**NCU08217 (Signal recognition particle receptor subunit beta) in Neurospora crassa**

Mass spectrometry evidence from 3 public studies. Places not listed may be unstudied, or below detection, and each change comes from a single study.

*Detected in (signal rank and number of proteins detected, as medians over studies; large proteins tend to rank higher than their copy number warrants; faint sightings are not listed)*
mycelium  #1400 of 3600 (1 study)
cultured cells  #1500 of 3200 (2 studies, 1000 to 1900)
conidia  #1600 of 3600 (1 study)